Gallus gallus AAA domain-containing protein (PSMC5)

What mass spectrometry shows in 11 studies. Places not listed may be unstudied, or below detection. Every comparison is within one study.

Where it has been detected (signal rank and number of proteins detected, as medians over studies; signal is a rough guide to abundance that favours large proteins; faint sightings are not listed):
  DT40 cells | #270 of 5100 (2 studies, 260 to 270)
  chondrogenic micromass culture | #360 of 5900 (1 study)
  midbrain | #430 of 5800 (1 study)
  brain | #560 of 6300 (1 study)
  bursa of Fabricius (Gallus gallus with Reticuloendotheliosis virus) | #730 of 5600 (1 study)
  embryonic fibroblasts | #480 of 2300 (1 study)
  skeletal muscle | #370 of 1000 (1 study)
  breast muscle | #450 of 1300 (1 study)
  liver | #740 of 3300 (2 studies, 580 to 900)

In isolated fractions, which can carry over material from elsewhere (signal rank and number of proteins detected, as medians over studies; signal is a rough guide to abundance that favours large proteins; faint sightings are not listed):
  pectoralis major muscle, sarcoplasmic reticulum | #490 of 1700 (1 study)
  DT40 cells, chromatin | #1000 of 4200 (1 study)